## Vibrio parahaemolyticus guaB IMP dehydrogenase

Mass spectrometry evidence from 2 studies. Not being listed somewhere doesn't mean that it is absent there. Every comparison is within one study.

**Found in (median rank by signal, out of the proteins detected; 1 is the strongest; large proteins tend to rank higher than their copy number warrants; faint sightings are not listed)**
biofilm | rank 67 of 1600 (1 study)
cultured cells | rank 95 of 2200 (1 study)

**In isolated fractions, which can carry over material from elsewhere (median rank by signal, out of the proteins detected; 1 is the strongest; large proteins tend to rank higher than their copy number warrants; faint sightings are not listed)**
cultured cells, culture medium | rank 230 of 1200 (1 study)